## Phenolic compounds in old leaves of pear (Pyrus communis), positive-mode targeted panel

Mature leaves of pear trees from a germplasm collection were extracted in aqueous methanol and analysed by targeted LC-MS/MS. The positive-ion panel covers flavonol aglycones and glycosides together with hydroquinone. Pear leaves are a classic source of arbutin, the β-glucoside of hydroquinone.

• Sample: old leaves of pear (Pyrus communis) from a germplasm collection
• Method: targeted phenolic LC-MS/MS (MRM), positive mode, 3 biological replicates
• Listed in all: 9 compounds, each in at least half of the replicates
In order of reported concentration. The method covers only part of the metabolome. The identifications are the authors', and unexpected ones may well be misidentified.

• Rutin
• Hydroquinone
• Kaempferol 3'-O-rutinoside
• Isorhamnetin 3'-O-rutinoside
• Quercetin 3'-O-galactoside
• Quercetin 3'-O-glucoside
• Isorhamnetin 3'-O-glucoside
• Kaempferol 3'-O-glucoside
• Laricitrin

Rutin, the quercetin 3-rutinoside, dominates the flavonols, accompanied by the rutinosides of kaempferol and isorhamnetin. Free hydroquinone ranks high here, and part of it could arise from hydrolysis of the abundant arbutin.